## folD (Bifunctional protein FolD) in Bacillus subtilis

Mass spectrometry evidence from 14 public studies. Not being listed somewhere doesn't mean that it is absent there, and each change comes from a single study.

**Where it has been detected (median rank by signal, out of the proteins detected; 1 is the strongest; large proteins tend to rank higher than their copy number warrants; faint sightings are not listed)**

- pellicle biofilm: rank 220 of 2500 (1 study)
- spores and germinating cells: rank 190 of 1500 (1 study)
- cultured cells: rank 260 of 1600 (9 studies, middle half 240 to 330)
- spores: rank 260 of 1500 (2 studies, 240 to 270)

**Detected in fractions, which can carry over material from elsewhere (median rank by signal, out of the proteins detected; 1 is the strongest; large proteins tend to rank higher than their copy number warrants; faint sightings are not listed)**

- cultured cells, cytosol: rank 180 of 1100 (1 study)
- cultured cells, soluble fraction: rank 260 of 1700 (1 study)

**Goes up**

- 60 min at 54 °C vs before heat shock, ymcA deletion — Bacillus subtilis cultures grown in LB medium at 37 °C — 1.9-fold (n=3)
- transition phase vs late exponential phase, ymcA deletion — Bacillus subtilis 168 cells grown in LB — 1.7-fold (n=4)
- 20 h vs 8 h of biofilm growth — pellicle biofilm of Bacillus subtilis NCIB 3610 — 1.6-fold (n=3)

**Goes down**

- ymcA deletion vs wild type, late exponential phase — Bacillus subtilis 168 cells grown in LB — 2.3-fold (n=4)
- ymcA deletion vs (p)ppGpp0 parent, late exponential phase — Bacillus subtilis 168 cells grown in LB — 1.7-fold (n=4)